Naproxen versus placebo: human plasma metabolites four hours after the last dose

Naproxen is a non-selective cyclooxygenase inhibitor widely used for pain and inflammation. In this crossover trial, the same healthy volunteers took naproxen (250 mg twice daily) or placebo for seven days, separated by a washout, so each person served as their own control. Plasma taken four hours after the final dose of each arm was profiled with a targeted positive-ion panel of polar metabolites.

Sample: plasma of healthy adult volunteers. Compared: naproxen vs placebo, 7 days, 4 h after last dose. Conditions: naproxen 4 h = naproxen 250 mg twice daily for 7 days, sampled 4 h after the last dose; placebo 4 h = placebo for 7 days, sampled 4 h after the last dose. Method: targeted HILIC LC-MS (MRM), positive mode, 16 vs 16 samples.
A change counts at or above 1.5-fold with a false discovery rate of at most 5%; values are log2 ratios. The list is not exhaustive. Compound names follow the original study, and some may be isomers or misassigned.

Of 174 compounds compared, 1 was higher and 1 lower in “naproxen 4 h” than in “placebo 4 h”.

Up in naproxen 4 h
compound	log2 fold change
CAR 18:2	+1.8

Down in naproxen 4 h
name	log2 fold change
Tryptophan	-0.8

The lower tryptophan under naproxen fits a drug effect on tryptophan metabolism. The rise in linoleoylcarnitine (CAR 18:2) is the largest change, but since this is a targeted assay, interference from a drug metabolite at that transition cannot be fully excluded.